Title: Protein content of frontal cortex synaptosomes from wild-type Fischer 344 rats (1 to 239 of 6704)

Synaptosomes, pinched-off nerve terminals that keep their vesicles and mitochondria, were isolated by differential centrifugation from the frontal cortex of 6-month-old wild-type Fischer 344 rats. Protein from the animals was pooled and measured by tandem mass tag (TMT) mass spectrometry. These rats were the controls for a line carrying the Parkinson's-linked G51D mutation in the endogenous alpha-synuclein gene (Snca).

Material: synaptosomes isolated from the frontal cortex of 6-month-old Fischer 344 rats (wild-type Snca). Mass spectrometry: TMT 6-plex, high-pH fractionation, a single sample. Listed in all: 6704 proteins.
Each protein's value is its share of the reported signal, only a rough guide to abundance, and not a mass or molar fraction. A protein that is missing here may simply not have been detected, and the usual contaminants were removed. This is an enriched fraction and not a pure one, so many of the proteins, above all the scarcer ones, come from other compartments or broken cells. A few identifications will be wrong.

gene,description,amount (%),usual location
Sptan1,"Spectrin alpha chain, non-erythrocytic 1",0.6,cytoplasm and cytoskeleton
Tubb4b,Tubulin beta-4B chain,0.56,cytoplasm and cytoskeleton
Tuba1a/Tuba3a,Tubulin alpha-1A chain,0.48,cytoplasm and cytoskeleton
Atp1a3,Sodium/potassium-transporting ATPase subunit alpha-3,0.46,cell membrane
Cltc,Clathrin heavy chain 1,0.43,cytoplasmic vesicle membrane and membrane
Sptbn1,Spectrin beta chain,0.39,
Atp5f1a,"ATP synthase F(1) complex subunit alpha, mitochondrial",0.38,mitochondrion and cell membrane
Actg1,"Actin, cytoplasmic 2",0.37,cytoplasm and cytoskeleton
Hspa8,Heat shock cognate 71 kDa protein,0.36,cytoplasm and melanosome
Dync1h1,Cytoplasmic dynein 1 heavy chain 1,0.36,cytoplasm and cytoskeleton
Plec,Plectin,0.35,
Atp5f1b,"ATP synthase F(1) complex catalytic subunit beta, mitochondrial",0.34,mitochondrion
Gapdh,Glyceraldehyde-3-phosphate dehydrogenase,0.32,cytoplasm and cytosol
Vdac1,Non-selective voltage-gated ion channel VDAC1,0.31,mitochondrion and cell membrane
Nsf,Vesicle-fusing ATPase,0.31,cytoplasm
Hk1,Hexokinase-1,0.3,mitochondrion and cytoplasm
Slc25a4,ADP/ATP translocase 1,0.3,mitochondrion and membrane
Got2,"Aspartate aminotransferase, mitochondrial",0.29,mitochondrion and cell membrane
Mdh2,"Malate dehydrogenase, mitochondrial",0.29,mitochondrion
Stxbp1,Syntaxin-binding protein 1,0.26,cytoplasm and cytosol
Aco2,"Aconitate hydratase, mitochondrial",0.25,mitochondrion
Ank2,Ankyrin 2,0.24,
Aldoa,Fructose-bisphosphate aldolase A,0.23,cytoplasm and myofibril
Camk2a,Calcium/calmodulin-dependent protein kinase type II subunit alpha,0.23,synapse and postsynaptic density
Hspd1,"60 kDa heat shock protein, mitochondrial",0.23,mitochondrion
Dnm1,Dynamin-1,0.23,cytoplasmic vesicle and clathrin-coated vesicle
Map2,Microtubule-associated protein 2,0.22,cytoplasm and cytoskeleton
Syt1,Synaptotagmin-1,0.22,cytoplasmic vesicle and secretory vesicle membrane
Cnp,"2',3'-cyclic-nucleotide 3'-phosphodiesterase",0.22,membrane and melanosome
Vdac3,Non-selective voltage-gated ion channel VDAC3,0.21,mitochondrion and membrane
Pkm,Pyruvate kinase PKM,0.21,cytoplasm and nucleus
Atp1b1,Sodium/potassium-transporting ATPase subunit beta-1,0.21,cell membrane and apical cell membrane
Ppia,Peptidyl-prolyl cis-trans isomerase A,0.21,cytoplasm and secreted
Plp1,Myelin proteolipid protein,0.21,cell membrane and myelin membrane
Dpysl2,Dihydropyrimidinase-related protein 2,0.2,cytoplasm and cytosol
Ap2b1,AP-2 complex subunit beta,0.2,cell membrane and membrane
Gnb1,Guanine nucleotide-binding protein G(I)/G(S)/G(T) subunit beta-1,0.19,
Atp5po,"ATP synthase peripheral stalk subunit OSCP, mitochondrial",0.19,mitochondrion
Eno1,Alpha-enolase,0.19,cytoplasm and cell membrane
Atp1a2,Sodium/potassium-transporting ATPase subunit alpha-2,0.19,membrane and cell membrane
Macf1,Microtubule-actin crosslinking factor 1,0.19,
Ap2a1,AP-2 complex subunit alpha,0.19,
Myh10,Myosin-10,0.19,cell projection and lamellipodium
Slc25a3,Solute carrier family 25 member 3,0.18,mitochondrion
Atp2b2,Plasma membrane calcium-transporting ATPase 2,0.18,cell membrane and synapse
Map1a,Microtubule-associated protein 1A,0.18,cytoplasm and cytoskeleton
Atp1a1,Sodium/potassium-transporting ATPase subunit alpha-1,0.18,cell membrane and basolateral cell membrane
Map1b,Microtubule-associated protein 1B,0.18,cytoplasm and cytoskeleton
Slc25a12,"Electrogenic aspartate/glutamate antiporter SLC25A12, mitochondrial",0.18,mitochondrion
Syn1,Synapsin-1,0.18,synapse and Golgi
Vdac2,Non-selective voltage-gated ion channel VDAC2,0.17,mitochondrion and membrane
Pygb,"Alpha-1,4 glucan phosphorylase",0.17,
Idh3a,"Isocitrate dehydrogenase [NAD] subunit alpha, mitochondrial",0.17,mitochondrion
Ywhaz,14-3-3 protein zeta/delta,0.17,cytoplasm and melanosome
Ckmt1,"Creatine kinase U-type, mitochondrial",0.17,mitochondrion
Basp1,Brain acid soluble protein 1,0.16,cell membrane and cell projection
Ncam1,Neural cell adhesion molecule 1,0.16,
Dmxl2,Dmx-like 2,0.16,
Tpi1,Triosephosphate isomerase,0.16,cytoplasm
Bsn,Protein bassoon,0.16,cytoplasm and presynaptic active zone
Hsp90aa1,Heat shock protein HSP 90-alpha,0.16,nucleus and cytoplasm
Pclo,Protein piccolo,0.15,presynaptic active zone
Pdha1,"Pyruvate dehydrogenase E1 component subunit alpha, somatic form, mitochondrial",0.15,mitochondrion
Sptbn2,"Spectrin beta chain, non-erythrocytic 2",0.15,cytoplasm and cytoskeleton
Cycs,"Cytochrome c, somatic",0.15,mitochondrion
Pgk1,Phosphoglycerate kinase 1,0.15,cytoplasm and cytosol
Myo5a,Unconventional myosin-Va,0.15,
Atp2a2,Sarcoplasmic/endoplasmic reticulum calcium ATPase 2,0.15,endoplasmic reticulum and sarcoplasmic reticulum membrane
Cntn1,Contactin-1,0.15,cell membrane
Gpi,Glucose-6-phosphate isomerase,0.15,cytoplasm and secreted
Atp6v1a,V-type proton ATPase catalytic subunit A,0.14,
Camk2b,Calcium/calmodulin-dependent protein kinase type II subunit beta,0.14,sarcoplasmic reticulum membrane and synapse
Opa1,"Dynamin-like GTPase OPA1, mitochondrial",0.14,mitochondrion
Pdia3,Protein disulfide-isomerase A3,0.14,endoplasmic reticulum and melanosome
Ckb,Creatine kinase B-type,0.14,cytoplasm and cytosol
Hsp90b1,Endoplasmin,0.14,endoplasmic reticulum and sarcoplasmic reticulum lumen
Pfkp,"ATP-dependent 6-phosphofructokinase, platelet type",0.14,cytoplasm
Ogdh,2-oxoglutarate dehydrogenase complex component E1,0.14,mitochondrion and nucleus
Hspa9,"Stress-70 protein, mitochondrial",0.13,mitochondrion and nucleus
Slc25a5,ADP/ATP translocase 2,0.13,mitochondrion and membrane
Mbp,Myelin basic protein,0.13,myelin membrane
Cox4i1,"Cytochrome c oxidase subunit 4 isoform 1, mitochondrial",0.13,mitochondrion
Gdi1,Rab GDP dissociation inhibitor alpha,0.13,cytoplasm and Golgi
Cap1,Adenylyl cyclase-associated protein 1,0.12,cell membrane
Hspa5,Endoplasmic reticulum chaperone BiP,0.12,endoplasmic reticulum and melanosome
Eno2,Gamma-enolase,0.12,cytoplasm and cell membrane
Ap2a2,AP-2 complex subunit alpha,0.12,
Tubb2a,Tubulin beta-2A chain,0.12,cytoplasm and cytoskeleton
Dld,"Dihydrolipoyl dehydrogenase, mitochondrial",0.12,mitochondrion and nucleus
Mdh1,"Malate dehydrogenase, cytoplasmic",0.12,cytoplasm and cytosol
Lrpprc,"Leucine-rich PPR motif-containing protein, mitochondrial",0.12,mitochondrion and nucleus
Glud1,"Glutamate dehydrogenase 1, mitochondrial",0.12,mitochondrion and endoplasmic reticulum
Gria2,Glutamate receptor 2,0.12,cell membrane and postsynaptic cell membrane
Atp6v0a1,V-type proton ATPase 116 kDa subunit a 1,0.12,cytoplasmic vesicle and clathrin-coated vesicle membrane
Cfl1,Cofilin-1,0.12,nucleus and cytoplasm
Immt,MICOS complex subunit Mic60,0.12,mitochondrion
Gnai2,Guanine nucleotide-binding protein G(i) subunit alpha-2,0.12,cytoplasm and cell membrane
Pdhb,"Pyruvate dehydrogenase E1 component subunit beta, mitochondrial",0.12,mitochondrion
Synj1,Synaptojanin-1,0.12,membrane and cytoplasm
Ldhb,L-lactate dehydrogenase B chain,0.12,cytoplasm and mitochondrion
Sucla2,Succinyl-CoA ligase subunit beta,0.12,
Slc25a11,Mitochondrial 2-oxoglutarate/malate carrier protein,0.12,mitochondrion
Ndufs1,"NADH-ubiquinone oxidoreductase 75 kDa subunit, mitochondrial",0.11,mitochondrion
Gda,Guanine deaminase,0.11,
Cs,"Citrate synthase, mitochondrial",0.11,mitochondrion
Gnao1,Guanine nucleotide-binding protein G(o) subunit alpha,0.11,cell membrane and membrane
Ndufa4,,0.11,
Dpp6,A-type potassium channel modulatory protein DPP6,0.11,cell membrane
Ryr2,Ryanodine receptor 2,0.11,sarcoplasmic reticulum membrane
Slc12a5,Solute carrier family 12 member 5,0.11,cell membrane and cell projection
Got1,"Aspartate aminotransferase, cytoplasmic",0.11,cytoplasm
Dst,Dystonin,0.11,
Gls,"Glutaminase kidney isoform, mitochondrial",0.11,mitochondrion and cytoplasm
Anxa6,Annexin A6,0.11,cytoplasm and melanosome
Vsnl1,Visinin-like protein 1,0.11,
Srcin1,SRC kinase signaling inhibitor 1,0.11,cytoplasm and cytoskeleton
Alb,Albumin,0.11,secreted
Tomm70,Mitochondrial import receptor subunit TOM70,0.11,mitochondrion
Hadha,"Trifunctional enzyme subunit alpha, mitochondrial",0.1,mitochondrion
Gap43,Neuromodulin,0.1,cell membrane and cell projection
Fasn,Fatty acid synthase,0.1,cytoplasm and melanosome
Atp6v1b2,"V-type proton ATPase subunit B, brain isoform",0.1,apical cell membrane and melanosome
Snap91,Synaptosome associated protein 91,0.1,
Tln2,Talin 2,0.1,
Dlg4,Disks large homolog 4,0.1,cell membrane and postsynaptic density
Atp5f1c,"ATP synthase F(1) complex subunit gamma, mitochondrial",0.1,mitochondrion
Atp2b1,Plasma membrane calcium-transporting ATPase 1,0.1,cell membrane and basolateral cell membrane
Lrp1,Prolow-density lipoprotein receptor-related protein 1,0.1,cell membrane and membrane
Acat1,"Acetyl-CoA acetyltransferase, mitochondrial",0.1,mitochondrion
Fh,"Fumarate hydratase, mitochondrial",0.1,mitochondrion and cytoplasm
Psd3,Pleckstrin and Sec7 domain containing 3,0.1,
Uqcrc2,"Cytochrome b-c1 complex subunit 2, mitochondrial",0.1,mitochondrion
Snca,Alpha-synuclein,0.1,cytoplasm and membrane
Mapt,Microtubule-associated protein tau,0.1,cytoplasm and cytosol
A0A0G2JSV6,,0.1,
Atp6v1c1,V-type proton ATPase subunit C 1,0.1,cytoplasmic vesicle and secretory vesicle
Hsp90ab1,Heat shock protein HSP 90-beta,0.1,cytoplasm and melanosome
Eef1a1,Elongation factor 1-alpha 1,0.1,cytoplasm and nucleus
Crmp1,Dihydropyrimidinase-related protein 1,0.099,cytoplasm and cytoskeleton
Nfasc,Neurofascin,0.099,cell membrane
Septin7,Septin-7,0.098,cytoplasm and chromosome
Sdha,"Succinate dehydrogenase [ubiquinone] flavoprotein subunit, mitochondrial",0.098,mitochondrion
Atp5pd,"ATP synthase peripheral stalk subunit d, mitochondrial",0.097,mitochondrion
Rab3a,Ras-related protein Rab-3A,0.096,cytoplasm and cytosol
LOC685596,Cytochrome b-c1 complex subunit 7,0.096,
Atp6v0d1,V-type proton ATPase subunit,0.096,
Epb41l3,Erythrocyte membrane protein band 4.1-like 3,0.096,
Ank3,Ankyrin-3,0.096,cytoplasm and cytoskeleton
Tkt,Transketolase,0.096,
Ndufa9,"NADH dehydrogenase [ubiquinone] 1 alpha subcomplex subunit 9, mitochondrial",0.095,mitochondrion
Ndufa10,"NADH dehydrogenase [ubiquinone] 1 alpha subcomplex subunit 10, mitochondrial",0.095,mitochondrion
Ap2m1,AP-2 complex subunit mu,0.095,cell membrane and membrane
Hspa4l,Heat shock 70 kDa protein 4L,0.095,
Npepps,Aminopeptidase,0.094,
Itpr1,"Inositol 1,4,5-trisphosphate-gated calcium channel ITPR1",0.094,endoplasmic reticulum and cytoplasmic vesicle
Napb,Beta-soluble NSF attachment protein,0.094,membrane
Uqcrc1,"Cytochrome b-c1 complex subunit 1, mitochondrial",0.093,mitochondrion
Calr,Calreticulin,0.092,endoplasmic reticulum and cytoplasm
Syngap1,Ras/Rap GTPase-activating protein SynGAP,0.092,membrane and synapse
Ncam2,Neural cell adhesion molecule 2,0.092,
Stx1b,Syntaxin-1B,0.092,membrane
Dlat,"Dihydrolipoyllysine-residue acetyltransferase component of pyruvate dehydrogenase complex, mitochondrial",0.091,mitochondrion
Septin11,Septin-11,0.091,cytoplasm and cytoskeleton
Canx,Calnexin,0.091,endoplasmic reticulum and mitochondrion
Bin1,Myc box-dependent-interacting protein 1,0.091,nucleus and cytoplasm
Hspa4,Heat shock 70 kDa protein 4,0.09,cytoplasm
Nefl,Neurofilament light polypeptide,0.09,cell projection and axon
Pacsin1,Protein kinase C and casein kinase substrate in neurons protein 1,0.09,cytoplasm and cell projection
Idh3B,"Isocitrate dehydrogenase [NAD] subunit beta, mitochondrial",0.089,mitochondrion
Baiap2,BAR/IMD domain-containing adapter protein 2,0.089,cytoplasm and membrane
Hspe1,"10 kDa heat shock protein, mitochondrial",0.089,mitochondrion
Gpd2,"Glycerol-3-phosphate dehydrogenase, mitochondrial",0.089,mitochondrion
Cand1,Cullin-associated NEDD8-dissociated protein 1,0.089,cytoplasm and nucleus
Acsl6,Long-chain-fatty-acid--CoA ligase 6,0.088,mitochondrion and peroxisome
Stip1,Stress-induced-phosphoprotein 1,0.088,cytoplasm and nucleus
Gfap,Glial fibrillary acidic protein,0.087,cytoplasm
Rab1b,Ras-related protein Rab-1B,0.087,cytoplasm and membrane
Ina,Alpha-internexin,0.086,
Hsph1,Heat shock protein 105 kDa,0.086,cytoplasm
Aldh5a1,"Succinate-semialdehyde dehydrogenase, mitochondrial",0.086,mitochondrion
Pfkm,"ATP-dependent 6-phosphofructokinase, muscle type",0.086,cytoplasm
Abat,"4-aminobutyrate aminotransferase, mitochondrial",0.086,mitochondrion
Vcp,Transitional endoplasmic reticulum ATPase,0.085,cytoplasm and cytosol
Cacna2d1,Voltage-dependent calcium channel subunit alpha-2/delta-1,0.085,membrane and cell membrane
Plcb1,"1-phosphatidylinositol 4,5-bisphosphate phosphodiesterase beta-1",0.085,nucleus and cytoplasm
Syn2,Synapsin-2,0.085,synapse
Crym,Ketimine reductase mu-crystallin,0.085,cytoplasm
Tubb5,Tubulin beta-5 chain,0.085,cytoplasm and cytoskeleton
A0A0G2JSW3,,0.085,
Letm1,Mitochondrial proton/calcium exchanger protein,0.085,mitochondrion
Hspa12a,Heat shock 70 kDa protein 12A,0.085,
Dclk1,Doublecortin-like kinase 1,0.084,
Wdr1,WD repeat-containing protein 1,0.084,cytoplasm and cytoskeleton
Atp2b4,Plasma membrane calcium-transporting ATPase 4,0.084,cell membrane and cell projection
Phb2,Prohibitin-2,0.084,mitochondrion and cytoplasm
Tnr,Tenascin-R,0.084,secreted and extracellular space
Atp5pb,"ATP synthase peripheral stalk subunit b, mitochondrial",0.083,mitochondrion
Nefm,Neurofilament medium polypeptide,0.083,cytoplasm and cytoskeleton
Ywhae,14-3-3 protein epsilon,0.082,nucleus and cytoplasm
Sh3gl2,Endophilin-A1,0.081,cytoplasm and membrane
Ndufs2,"NADH dehydrogenase [ubiquinone] iron-sulfur protein 2, mitochondrial",0.081,mitochondrion
Ppp2r1a,Protein phosphatase 2 scaffold subunit A alpha,0.08,
Map6,Microtubule-associated protein 6,0.08,cytoplasm and cytoskeleton
Oxct1,"Succinyl-CoA:3-ketoacid coenzyme A transferase 1, mitochondrial",0.079,mitochondrion
Snap25,Synaptosomal-associated protein 25,0.079,cytoplasm and perinuclear region
Tubb3,Tubulin beta-3 chain,0.079,cytoplasm and cytoskeleton
Pi4ka,Phosphatidylinositol 4-kinase alpha,0.078,cytoplasm and cell membrane
Pygm,"Glycogen phosphorylase, muscle form",0.078,
Actn4,Alpha-actinin-4,0.078,nucleus and cytoplasm
Epb41l1,Band 4.1-like protein 1,0.078,cytoplasm and cytoskeleton
Uggt1,UDP-glucose:glycoprotein glucosyltransferase 1,0.078,endoplasmic reticulum
Fscn1,Fascin,0.076,cytoplasm and cytosol
Prkcb,Protein kinase C beta type,0.076,cytoplasm and nucleus
Stx1a,Syntaxin-1A,0.076,cytoplasmic vesicle and secretory vesicle
Atp6v1e1,V-type proton ATPase subunit E 1,0.076,apical cell membrane and cytoplasmic vesicle
Glul,Glutamine synthetase,0.075,cytoplasm and cytosol
Wdr7,WD repeat-containing protein 7,0.075,
Dnm1l,Dynamin-1-like protein,0.074,cytoplasm and cytosol
Tpp2,Tripeptidyl-peptidase 2,0.074,cytoplasm and nucleus
Dnajc6,Auxilin,0.074,
Plxna1,,0.074,
Lsamp,Limbic system-associated membrane protein,0.074,cell membrane
Tufm,"Elongation factor Tu, mitochondrial",0.074,mitochondrion
Ndufa12,NADH dehydrogenase [ubiquinone] 1 alpha subcomplex subunit 12,0.073,
Cadps,Calcium-dependent secretion activator 1,0.073,synapse and cytoplasmic vesicle
Acad9,"Complex I assembly factor ACAD9, mitochondrial",0.073,mitochondrion
Pde2a,Phosphodiesterase,0.073,
Prdx5,"Peroxiredoxin-5, mitochondrial",0.073,mitochondrion and cytoplasm
Napg,Gamma-soluble NSF attachment protein,0.072,
Septin5,Septin-5,0.072,cytoplasm and cytoskeleton
Amph,Amphiphysin,0.072,cytoplasmic vesicle and secretory vesicle
Slc1a2,Excitatory amino acid transporter 2,0.072,cell membrane
Cyfip2,Cytoplasmic FMR1-interacting protein,0.072,
Actn1,Alpha-actinin-1,0.072,cytoplasm and cytoskeleton
Tf,Signal recognition particle receptor subunit beta,0.072,
Maob,Amine oxidase [flavin-containing] B,0.071,mitochondrion
Slc25a22,Mitochondrial glutamate carrier 1,0.071,mitochondrion
Afg3l2,AFG3 like matrix AAA peptidase subunit 2,0.071,
Ubr4,E3 ubiquitin-protein ligase UBR4,0.07,cytoplasm and cytoskeleton

Sodium/potassium ATPase subunits, mitochondrial carriers and ATP synthase subunits, VDACs and presynaptic proteins such as synapsin-1, synaptotagmin-1 and STXBP1 sit near the top, as expected for nerve terminals that contain mitochondria. The preparation is a crude pellet from a single 20,000 g spin, so free mitochondria and myelin fragments (PLP1, CNP) are also present.